# TCDM_09277 (Amastin), Trypanosoma cruzi

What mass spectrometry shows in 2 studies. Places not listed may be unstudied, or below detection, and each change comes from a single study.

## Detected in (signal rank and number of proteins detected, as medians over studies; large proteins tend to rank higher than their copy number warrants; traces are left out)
* cultured cells (Trypanosoma cruzi with Rattus norvegicus) — no. 2000 of 3100 (1 study)
* cultured cells — no. 2600 of 3700 (1 study)

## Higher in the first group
* metacyclic trypomastigotes vs epimastigotes, in Trypanosoma cruzi Sylvio X10 metacyclic trypomastigotes purified from culture vs Trypanosoma cruzi Sylvio X10 epimastigotes from axenic culture: 3.9x (n=4)
* amastigotes vs epimastigotes, in Trypanosoma cruzi Sylvio X10 amastigotes purified from infected H9-C2 cardiomyocyte cultures vs Trypanosoma cruzi Sylvio X10 epimastigotes from axenic culture: 11x (n=4)
* cell-derived trypomastigotes vs epimastigotes, in Trypanosoma cruzi Sylvio X10 cell culture-derived trypomastigotes from infected H9-C2 cardiomyocyte cultures vs Trypanosoma cruzi Sylvio X10 epimastigotes from axenic culture: 3.9x (n=4)